panC (Pantothenate synthetase) in Pseudomonas putida

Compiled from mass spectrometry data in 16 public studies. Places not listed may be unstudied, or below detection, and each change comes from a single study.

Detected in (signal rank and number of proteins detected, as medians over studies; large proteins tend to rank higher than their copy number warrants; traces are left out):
* cultured cells [rank 650 of 2000 (15 studies, middle half 540 to 770)]

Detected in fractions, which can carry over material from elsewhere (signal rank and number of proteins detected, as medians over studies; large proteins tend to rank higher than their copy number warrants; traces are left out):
* cultured cells, membranes [rank 470 of 2400 (1 study)]

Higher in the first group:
* 2-aminoethylphosphonate as sole phosphorus source vs low phosphate [membrane-enriched fraction of cultured Pseudomonas putida BIRD-1 ΔaepXVW mutant cells]: 1.7-fold (n=3)
* L-malate added to D-alanine vs D-alanine alone [engineered Pseudomonas putida KT2440 strain grown in M9 minimal medium]: 1.5-fold (n=3)
* isoprenol vs no isoprenol [Pseudomonas putida KT2440 strain HGL0640 cultured in M9 glucose medium]: 2-fold (n=3)
* CRISPRi PP_0368+PP_0437 vs control strain [Pseudomonas putida KT2440 CRISPRi strains engineered for isoprenol production]: 1.8-fold (n=3)

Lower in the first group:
* gacA deletion vs parent strain [engineered Pseudomonas putida KT2440 strain 2162 cells]: 1.7-fold (n=4)